# si:dkey-250d21.1 (Uncharacterized protein si:dkey-250d21.1), Danio rerio [A0A8M1RR96]

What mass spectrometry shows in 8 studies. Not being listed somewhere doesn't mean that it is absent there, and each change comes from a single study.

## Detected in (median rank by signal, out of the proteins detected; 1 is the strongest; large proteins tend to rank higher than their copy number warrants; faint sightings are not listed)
gastrointestinal tract	rank 370 of 1700 (1 study)
embryo	rank 1100 of 7700 (1 study)
PAC2 cells	rank 1700 of 6400 (1 study)
larval trunk	rank 2700 of 6800 (1 study)
atrium	rank 2700 of 5300 (1 study)
sperm	rank 2700 of 4700 (1 study)
ventricle	rank 2800 of 5000 (1 study)
larva	rank 3600 of 6000 (1 study)
liver	rank 3600 of 5200 (1 study)